Title: art-1 Probable very-long-chain enoyl-CoA reductase art-1 in Caenorhabditis elegans [Q9N5Y2]

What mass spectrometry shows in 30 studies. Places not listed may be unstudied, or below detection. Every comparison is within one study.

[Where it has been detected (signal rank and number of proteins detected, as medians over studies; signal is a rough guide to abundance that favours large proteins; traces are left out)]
intestine — rank 230 of 2100 (1 study)
L4 larva — rank 580 of 3800 (2 studies, 520 to 640)
whole worm — rank 360 of 1400 (1 study)
whole body — rank 720 of 5100 (7 studies, 470 to 840)
larva — rank 640 of 3300 (1 study)
whole organism — rank 760 of 4100 (6 studies, 260 to 1500)
young adult — rank 880 of 4900 (3 studies, 480 to 1200)
adult worm — rank 580 of 2100 (1 study)
gravid adult — rank 900 of 3400 (1 study)
dauer larva — rank 890 of 3100 (1 study)
whole animal — rank 1100 of 4700 (4 studies, 540 to 2000)
gonad — rank 1300 of 2500 (1 study)
embryo — rank 1100 of 1900 (1 study)

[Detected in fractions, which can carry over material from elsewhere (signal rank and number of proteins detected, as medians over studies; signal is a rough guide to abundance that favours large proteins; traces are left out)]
L4 larva, mitochondria — rank 130 of 5900 (1 study)
whole-animal lysate, insoluble fraction — rank 330 of 2700 (1 study)
whole animal, insoluble fraction — rank 440 of 3900 (1 study)
whole animal, polysomes — rank 670 of 2900 (1 study)

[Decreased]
adult day 10 vs adult day 1, in single whole adult Caenorhabditis elegans worms: 1.9x (n=10)
adult day 10 vs adult day 5, in single whole adult Caenorhabditis elegans worms: 1.6x (n=10)
added Sip1 vs no added chaperone, in soluble fraction of lysate from non-synchronized hsp-17 deletion Caenorhabditis elegans heated at 37 °C: 2x (n=4)
added Sip1 vs no added chaperone, in insoluble fraction of lysate from non-synchronized hsp-17 deletion Caenorhabditis elegans heated at 37 °C: 2x (n=4)
day 5 vs day 1 of adulthood, wild type, in whole adult C. elegans worms: 2x (n=4)
day 15 vs day 1 of adulthood, wild type, in whole adult C. elegans worms: 2.2x (n=4)
adult day 12 vs adult day 2, both control RNAi, in whole adult Caenorhabditis elegans worms fed E. coli HT115: 2.2x (n=5)
200 µg/mL silica nanoparticles vs water mock control, in whole 4-day-old adult Caenorhabditis elegans EG1285 unc-47p::GFP GABAergic reporter worms: 1.6x (n=6)
metformin (100 mM) vs untreated, in wild-type worms, in whole wild-type Caenorhabditis elegans worms grown on E. coli: 1.6x (n=3)

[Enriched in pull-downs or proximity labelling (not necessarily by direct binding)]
SUTU-7::TurboID pull-down vs rab-3 promoter TurboID control pull-down, in streptavidin pull-downs from whole-worm lysates of Caenorhabditis elegans: 8.1x (n=3)

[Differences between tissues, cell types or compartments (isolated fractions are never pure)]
gonad vs intestine, single-worm tissue, in Caenorhabditis elegans: 16x lower (n=6)
gonad vs intestine, tissue pooled from five worms, in Caenorhabditis elegans: 23x lower (n=4)
gonad vs intestine, in Caenorhabditis elegans: 39x lower (n=3)